# Plasmodium falciparum PF3D7_0729800, Dynein light chain, putative

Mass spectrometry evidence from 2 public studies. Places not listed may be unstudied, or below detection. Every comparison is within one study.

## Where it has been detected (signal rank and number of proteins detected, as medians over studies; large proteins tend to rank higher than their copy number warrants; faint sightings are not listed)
- stage V gametocytes	rank 1600 of 2300 (1 study)

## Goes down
- GID1 knockout vs wild type [Plasmodium falciparum parasites in cultured human red blood cells, whole cell lysate]: 2.3× (n=5)
- GID2 knockout vs wild type [Plasmodium falciparum parasites in cultured human red blood cells, whole cell lysate]: 6.9× (n=5)
- DPL deletion vs wild type, day 6 [Plasmodium falciparum IGP2 gametocytes in cultured human red blood cells]: quantified only in WT day 6 (n=4)
- DPL deletion vs wild type, day 9 [Plasmodium falciparum IGP2 gametocytes in cultured human red blood cells]: 9.9× (n=4)
- DPL deletion vs wild type, day 12 [Plasmodium falciparum IGP2 gametocytes in cultured human red blood cells]: 8.1× (n=4)